# BCAT2 Branched-chain-amino-acid aminotransferase, mitochondrial in Sus scrofa

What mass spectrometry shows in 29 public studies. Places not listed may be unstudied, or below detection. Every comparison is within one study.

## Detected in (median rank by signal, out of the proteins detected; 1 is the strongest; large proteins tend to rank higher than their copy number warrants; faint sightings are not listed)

right ventricle  no. 320 of 5000 (1 study)
left ventricle  no. 390 of 5000 (1 study)
kidney  no. 320 of 3300 (1 study)
heart left ventricle  no. 380 of 2400 (2 studies, 340 to 420)
fermented sausage (Sus scrofa with Lactococcus lactis)  no. 370 of 1900 (1 study)
heart  no. 450 of 2400 (1 study)
left atrium  no. 690 of 5200 (1 study)
right atrium  no. 700 of 5200 (1 study)
skeletal muscle  no. 590 of 3000 (1 study)
granulosa cells  no. 650 of 3700 (2 studies, 410 to 890)
liver  no. 660 of 3700 (2 studies, 340 to 980)
bladder urothelium  no. 280 of 490 (1 study)
artery  no. 610 of 2100 (1 study)
pancreas  no. 1200 of 6000 (1 study)
longissimus dorsi muscle  no. 1100 of 5100 (1 study)
lung  no. 1000 of 4600 (1 study)
sperm  no. 690 of 1700 (1 study)
glomerulus  no. 630 of 1400 (1 study)
lung  no. 1200 of 4200 (2 studies, 1100 to 1300)
stomach pylorus  no. 1000 of 3000 (1 study)
pituitary gland  no. 1600 of 6400 (1 study)
breast  no. 920 of 2200 (1 study)
endometrium  no. 1600 of 5100 (1 study)
airway leukocytes  no. 1200 of 2400 (1 study)
peripheral blood mononuclear cells  no. 1600 of 2800 (1 study)
stomach fundus  no. 1500 of 2400 (1 study)
lung lower lobe  no. 1900 of 3200 (1 study)
lung upper lobe  no. 1800 of 2900 (1 study)
distal colon  no. 2000 of 3200 (1 study)
duodenum  no. 2200 of 3500 (1 study)
proximal colon  no. 2200 of 3500 (1 study)
cecum  no. 2300 of 3500 (1 study)
jejunum  no. 2300 of 3500 (1 study)
ileum  no. 2300 of 3300 (1 study)
anterior pituitary cells  no. 4300 of 6400 (1 study)

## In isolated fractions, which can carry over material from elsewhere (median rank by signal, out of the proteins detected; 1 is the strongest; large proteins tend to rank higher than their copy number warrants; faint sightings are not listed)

liver, cytosol  no. 160 of 1300 (1 study)
kidney, cytosol  no. 250 of 1600 (1 study)
seminal plasma, extracellular vesicles  no. 240 of 1500 (2 studies, 180 to 300)
artery, decellularized extracellular matrix  no. 630 of 2400 (1 study)

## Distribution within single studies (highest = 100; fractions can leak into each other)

right ventricle 100, left ventricle 86, left atrium 44, right atrium 42

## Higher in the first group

longissimus dorsi muscle of large-body Lijiang pigs; 6 months vs 0 months old, large-body Lijiang pigs: 2x (n=3)

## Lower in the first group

skeletal muscle (tibialis cranialis) of 3.5-month-old pigs; Duchenne muscular dystrophy model (DMD exon 52 deletion) vs wild type: 3.5x (n=3)

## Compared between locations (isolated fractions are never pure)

heart tissue biopsies of pigs; right atrium vs right ventricle: 2.4x lower (n=3)